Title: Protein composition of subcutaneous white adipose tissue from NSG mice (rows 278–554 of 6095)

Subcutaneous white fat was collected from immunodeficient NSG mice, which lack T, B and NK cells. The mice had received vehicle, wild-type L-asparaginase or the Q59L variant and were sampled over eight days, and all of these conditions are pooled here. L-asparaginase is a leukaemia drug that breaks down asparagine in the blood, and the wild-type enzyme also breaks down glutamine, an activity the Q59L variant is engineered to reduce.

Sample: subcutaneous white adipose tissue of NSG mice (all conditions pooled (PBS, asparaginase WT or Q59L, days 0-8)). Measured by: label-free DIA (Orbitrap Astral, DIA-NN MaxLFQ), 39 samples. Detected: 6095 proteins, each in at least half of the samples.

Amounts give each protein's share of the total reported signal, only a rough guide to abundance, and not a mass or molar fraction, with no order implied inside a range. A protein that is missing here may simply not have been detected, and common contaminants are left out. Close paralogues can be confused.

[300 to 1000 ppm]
symbol	description
Aacs	Acetoacetyl-CoA synthetase
Abcd2	ATP-binding cassette sub-family D member 2
Abhd5	1-acylglycerol-3-phosphate O-acyltransferase ABHD5
Acaa2	3-ketoacyl-CoA thiolase, mitochondrial
Acad11	Acyl-CoA dehydrogenase family member 11
Acadvl	Very long-chain specific acyl-CoA dehydrogenase, mitochondrial
Acly	ATP-citrate synthase
Aco1	Cytoplasmic aconitate hydratase
Actn1	Alpha-actinin-1
Actr2	Actin-related protein 2
Actr3	Actin-related protein 3
Adh1	Alcohol dehydrogenase 1
Agpat2	1-acyl-sn-glycerol-3-phosphate acyltransferase beta
Ahcy	Adenosylhomocysteinase
Aifm1	Apoptosis-inducing factor 1, mitochondrial
Akr1a1	Aldo-keto reductase family 1 member A1
Alad	Delta-aminolevulinic acid dehydratase
Aldh1a1	Aldehyde dehydrogenase 1A1
Aldh3b2	Aldehyde dehydrogenase family 3 member B2
Aldh4a1	Delta-1-pyrroline-5-carboxylate dehydrogenase, mitochondrial
Aldh9a1	4-trimethylaminobutyraldehyde dehydrogenase
Anp32a	Acidic leucine-rich nuclear phosphoprotein 32 family member A
Anxa4	Annexin A4
Ap1b1	AP-1 complex subunit beta-1
Apcs	Serum amyloid P-component
Apoa2	Apolipoprotein A-II
Apoe	Apolipoprotein E
Apoh	Beta-2-glycoprotein 1
Arf4	ADP-ribosylation factor 4
Arpc4	Actin-related protein 2/3 complex subunit 4
Arpc5	Actin-related protein 2/3 complex subunit 5
Atp5me	ATP synthase F(0) complex subunit e, mitochondrial
Atp5pb	ATP synthase peripheral stalk subunit b, mitochondrial
Atp5pd	ATP synthase peripheral stalk subunit d, mitochondrial
Atp5pf	ATP synthase peripheral stalk subunit F6, mitochondrial
Azgp1	Zinc-alpha-2-glycoprotein
Bcap31	B-cell receptor-associated protein 31
Bckdha	2-oxoisovalerate dehydrogenase subunit alpha, mitochondrial
Blvrb	Flavin reductase (NADPH)
Bphl	Serine hydrolase BPHL
Bsg	Basigin
C1qbp	Complement component 1 Q subcomponent-binding protein, mitochondrial
Ca1	Carbonic anhydrase 1
Ca5b	Carbonic anhydrase 5B, mitochondrial
Cald1	Caldesmon 1
Calu	Calumenin
Canx	Calnexin
Capns1	Calpain small subunit 1
Capza2	F-actin-capping protein subunit alpha-2
Capzb	F-actin-capping protein subunit beta
Carhsp1	Calcium-regulated heat stable protein 1
Cast	Calpastatin
Cav2	Caveolin-2
Cbr1	Carbonyl reductase [NADPH] 1
Cbr2	Carbonyl reductase [NADPH] 2
Cct2	T-complex protein 1 subunit beta
Cdc42	Cell division control protein 42 homolog
Ces1	Liver carboxylesterase 1
Ces1b	Carboxylic ester hydrolase
Chp1	Calcineurin B homologous protein 1
Ckb	Creatine kinase B-type
Clta	Clathrin light chain A
Cltc	Clathrin heavy chain 1
Clu	Clusterin
Clybl	Citramalyl-CoA lyase, mitochondrial
Cmbl	Carboxymethylenebutenolidase homolog
Cmpk1	UMP-CMP kinase
Col4a2	Collagen alpha-2(IV) chain
Col6a1	Collagen alpha-1(VI) chain
Cox5a	Cytochrome c oxidase subunit 5A, mitochondrial
Cpa3	Mast cell carboxypeptidase A
Csad	Cysteine sulfinic acid decarboxylase
Cstb	Cystatin-B
Cycs	Cytochrome c, somatic
Dbt	Lipoamide acyltransferase component of branched-chain alpha-keto acid dehydrogenase complex, mitochondrial
Ddost	Dolichyl-diphosphooligosaccharide--protein glycosyltransferase 48 kDa subunit
Ddx3y	ATP-dependent RNA helicase DDX3Y
Dhdh	Trans-1,2-dihydrobenzene-1,2-diol dehydrogenase
Dhrs7b	Dehydrogenase/reductase SDR family member 7B
Dlat	Dihydrolipoyllysine-residue acetyltransferase component of pyruvate dehydrogenase complex, mitochondrial
Dlst	Dihydrolipoyllysine-residue succinyltransferase component of 2-oxoglutarate dehydrogenase complex, mitochondrial
Dpep1	Dipeptidase 1
Dstn	Destrin
Eci1	Enoyl-CoA delta isomerase 1, mitochondrial
Eef1b	Elongation factor 1-beta
Eef1d	Elongation factor 1-delta
Eef1g	Elongation factor 1-gamma
Epb41l2	Band 4.1-like protein 2
Esd	S-formylglutathione hydrolase
Esyt1	Extended synaptotagmin-1
Etfdh	Electron transfer flavoprotein-ubiquinone oxidoreductase, mitochondrial
F2	Prothrombin
Fkbp2	Peptidyl-prolyl cis-trans isomerase FKBP2
Flna	Filamin-A
Fmo1	Flavin-containing monooxygenase 1
Ftl1	Ferritin light chain 1
Fus	RNA-binding protein FUS
Ganab	Neutral alpha-glucosidase AB
Gda	Guanine deaminase
Gdi2	Rab GDP dissociation inhibitor beta
Glo1	Lactoylglutathione lyase
Glod4	Glyoxalase domain-containing protein 4
Glrx3	Glutaredoxin-3
Gnas	Guanine nucleotide-binding protein G(s) subunit alpha isoforms XLas
Gpt	Alanine aminotransferase 1
Gsta3	Glutathione S-transferase A3
Gstk1	Glutathione S-transferase kappa 1
Gstm2	Glutathione S-transferase Mu 2
Gsto1	Glutathione S-transferase omega-1
Gstp1	Glutathione S-transferase P 1
H1-5	Histone H1.5
H2-K1	H-2 class I histocompatibility antigen, K-B alpha chain
H2-T3	H-2 class I histocompatibility antigen, TLA(B) alpha chain
Hint1	Adenosine 5'-monophosphoramidase HINT1
Hnrnpa1	Heterogeneous nuclear ribonucleoprotein A1
Hnrnpd	Heterogeneous nuclear ribonucleoprotein D0
Hnrnpm	Heterogeneous nuclear ribonucleoprotein M
Hnrnpu	Heterogeneous nuclear ribonucleoprotein U
Hp	Haptoglobin
Hprt1	Hypoxanthine-guanine phosphoribosyltransferase
Hrg	Histidine-rich glycoprotein
Hsd11b1	11-beta-hydroxysteroid dehydrogenase 1
Hsd17b10	3-hydroxyacyl-CoA dehydrogenase type-2
Hsd17b12	Very-long-chain 3-oxoacyl-CoA reductase
Hsp90aa1	Heat shock protein HSP 90-alpha
Hspa4	Heat shock 70 kDa protein 4
Idh2	Isocitrate dehydrogenase [NADP], mitochondrial
Idh3b	Isocitrate dehydrogenase [NAD] subunit, mitochondrial
Il1r2	Interleukin-1 receptor type 2
Immt	MICOS complex subunit Mic60
Inmt	Indolethylamine N-methyltransferase
Itih4	Inter alpha-trypsin inhibitor, heavy chain 4
Lama4	Laminin subunit alpha-4
Lamb1	Laminin subunit beta-1
Lamb2	Laminin subunit beta-2
Lamc1	Laminin subunit gamma-1
Lasp1	LIM and SH3 domain protein 1
Lgals1	Galectin-1
Lin7c	Protein lin-7 homolog C
Lmnb1	Lamin-B1
Map4	Microtubule-associated protein 4
Mbp	Myelin basic protein
Mcam	Cell surface glycoprotein MUC18
Mccc1	Methylcrotonoyl-CoA carboxylase subunit alpha, mitochondrial
Mccc2	Methylcrotonoyl-CoA carboxylase beta chain, mitochondrial
Mif	Macrophage migration inhibitory factor
Mmut	Methylmalonyl-CoA mutase, mitochondrial
Msra	Mitochondrial peptide methionine sulfoxide reductase
Mtarc2	Mitochondrial amidoxime reducing component 2
Myh11	Myosin-11
Myh9	Myosin-9
Myl12b	Myosin regulatory light chain 12B
Nampt	Nicotinamide phosphoribosyltransferase
Nap1l1	Nucleosome assembly protein 1-like 1
Ncbp2as2	Ncbp2 antisense 2 (head to head)
Ncl	Nucleolin
Ndufa10	NADH dehydrogenase [ubiquinone] 1 alpha subcomplex subunit 10, mitochondrial
Ndufa13	NADH dehydrogenase [ubiquinone] 1 alpha subcomplex subunit 13
Ndufa9	NADH dehydrogenase [ubiquinone] 1 alpha subcomplex subunit 9, mitochondrial
Ndufb10	NADH dehydrogenase [ubiquinone] 1 beta subcomplex subunit 10
Ndufs1	NADH-ubiquinone oxidoreductase 75 kDa subunit, mitochondrial
Ndufs2	NADH dehydrogenase [ubiquinone] iron-sulfur protein 2, mitochondrial
Ndufs4	NADH dehydrogenase [ubiquinone] iron-sulfur protein 4, mitochondrial
Ndufs8	NADH dehydrogenase [ubiquinone] iron-sulfur protein 8, mitochondrial
Ndufv2	NADH dehydrogenase [ubiquinone] flavoprotein 2, mitochondrial
Nedd4	E3 ubiquitin-protein ligase NEDD4
Nedd8	Ubiquitin-like protein NEDD8
Nefm	Neurofilament medium polypeptide
Nid2	Nidogen-2
Nme2	Nucleoside diphosphate kinase B
Npm1	Nucleophosmin
Nptn	Neuroplastin
Nucb1	Nucleobindin-1
Ogdh	2-oxoglutarate dehydrogenase complex component E1
Oplah	5-oxoprolinase
Pafah1b2	Platelet-activating factor acetylhydrolase IB subunit alpha2
Pcbp1	Poly(rC)-binding protein 1
Pcca	Propionyl-CoA carboxylase alpha chain, mitochondrial
Pccb	Propionyl-CoA carboxylase beta chain, mitochondrial
Pdia6	Protein disulfide-isomerase A6
Pea15	Astrocytic phosphoprotein PEA-15
Phb1	Prohibitin 1
Phb2	Prohibitin-2
Phgdh	D-3-phosphoglycerate dehydrogenase
Plg	Plasminogen
Pnp	Purine nucleoside phosphorylase
Pon3	Serum paraoxonase/lactonase 3
Por	NADPH--cytochrome P450 reductase
Postn	Periostin
Ppp2cb	Serine/threonine-protein phosphatase 2A catalytic subunit beta isoform
Ppp2r1a	Serine/threonine-protein phosphatase 2A 65 kDa regulatory subunit A alpha isoform
Prdx3	Thioredoxin-dependent peroxide reductase, mitochondrial
Prkcsh	Glucosidase 2 subunit beta
Prx	Periaxin
Psma3	Proteasome subunit alpha type-3
Psma4	Proteasome subunit alpha type-4
Psma5	Proteasome subunit alpha type-5
Psma6	Proteasome subunit alpha type-6
Psmb1	Proteasome subunit beta type-1
Psmb2	Proteasome subunit beta type-2
Psmb4	Proteasome subunit beta type-4
Psmb6	Proteasome subunit beta type-6
Psme1	Proteasome activator complex subunit 1
Ptma	Prothymosin alpha
Ptpa	Serine/threonine-protein phosphatase 2A activator
Pygb	Glycogen phosphorylase, brain form
Pygm	Glycogen phosphorylase, muscle form
Q91V76	Ester hydrolase C11orf54 homolog
Rab5a	Ras-related protein Rab-5A
Rab5c	Ras-related protein Rab-5C
Rab7a	Ras-related protein Rab-7a
Rnh1	Ribonuclease inhibitor
Rpl14	Large ribosomal subunit protein eL14
Rpl17	Large ribosomal subunit protein uL22
Rpl18	Large ribosomal subunit protein eL18
Rpl22	Large ribosomal subunit protein eL22
Rpl23a	Large ribosomal subunit protein uL23
Rpl6	Large ribosomal subunit protein eL6
Rpl7a	Large ribosomal subunit protein eL8
Rplp0	Large ribosomal subunit protein uL10
Rpn1	Dolichyl-diphosphooligosaccharide--protein glycosyltransferase subunit 1
Rps10	Small ribosomal subunit protein eS10
Rps14	Small ribosomal subunit protein uS11
Rps15a	Small ribosomal subunit protein uS8
Rps16	Small ribosomal subunit protein uS9
Rps18	Small ribosomal subunit protein uS13
Rps2	Small ribosomal subunit protein uS5
Rps21	Small ribosomal subunit protein eS21
Rps25	Small ribosomal subunit protein eS25
Rps3a	Small ribosomal subunit protein eS1
Rps9	Small ribosomal subunit protein uS4
Rpsa	Small ribosomal subunit protein uS2
Rsu1	Ras suppressor protein 1
Sar1b	Small COPII coat GTPase SAR1B
Sars1	Serine--tRNA ligase, cytoplasmic
Scd1	Acyl-CoA desaturase 1
Serpina1d	Alpha-1-antitrypsin 1-4
Serpinc1	Antithrombin-III
Sh3bgrl	Adapter Sh3bgrl
Slc25a10	Mitochondrial dicarboxylate carrier
Snx2	Sorting nexin-2
Sod2	Superoxide dismutase [Mn], mitochondrial
Sod3	Extracellular superoxide dismutase [Cu-Zn]
Sorbs1	Sorbin and SH3 domain-containing protein 1
Stip1	Stress-induced-phosphoprotein 1
Sucla2	Succinate--CoA ligase [ADP-forming] subunit beta, mitochondrial
Sumo2	Small ubiquitin-related modifier 2
Tgm2	Protein-glutamine gamma-glutamyltransferase 2
Tln1	Talin-1
Tmem43	Transmembrane protein 43
Tmt1a	Methyltransferase like 7A1
Tnxb	Tenascin XB
Tpm3	Tropomyosin alpha-3 chain
Tpm3-rs7	Tropomyosin 3, related sequence 7
Tpm4	Tropomyosin alpha-4 chain
Tpp1	Tripeptidyl-peptidase 1
Tubb5	Tubulin beta-5 chain
Tufm	Elongation factor Tu, mitochondrial
Uba1	Ubiquitin-like modifier-activating enzyme 1
Ube2l3	Ubiquitin-conjugating enzyme E2 L3
Ube2n	Ubiquitin-conjugating enzyme E2 N
Ube2v2	Ubiquitin-conjugating enzyme E2 variant 2
Ugt1a6	UDP-glucuronosyltransferase 1A6
Uqcrfs1	Cytochrome b-c1 complex subunit Rieske, mitochondrial
Usp5	Ubiquitin carboxyl-terminal hydrolase 5
Vat1	Synaptic vesicle membrane protein VAT-1 homolog
Vdac1	Non-selective voltage-gated ion channel VDAC1
Vdac2	Non-selective voltage-gated ion channel VDAC2
Vps26a	Vacuolar protein sorting-associated protein 26A
Vps35	Vacuolar protein sorting-associated protein 35
Vtn	Vitronectin
Wdr1	WD repeat-containing protein 1
Xdh	Xanthine dehydrogenase/oxidase
Ywhah	14-3-3 protein eta
Ywhaq	14-3-3 protein theta

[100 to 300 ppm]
gene_name	description
Acaca	Acetyl-CoA carboxylase 1
Rpl13a	Large ribosomal subunit protein uL13